XELAEV_18028549mg – Histone H4 in Xenopus laevis

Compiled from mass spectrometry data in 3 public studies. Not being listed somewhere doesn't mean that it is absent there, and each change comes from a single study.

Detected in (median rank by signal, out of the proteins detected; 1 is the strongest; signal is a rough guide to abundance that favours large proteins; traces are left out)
oocytes | rank 540 of 5100 (1 study)

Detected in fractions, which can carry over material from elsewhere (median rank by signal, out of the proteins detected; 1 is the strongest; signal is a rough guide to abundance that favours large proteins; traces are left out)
egg extract, chromatin | rank 20 of 1100 (1 study)
D11 blastomere, aspirated subcellular portion | rank 270 of 1200 (1 study)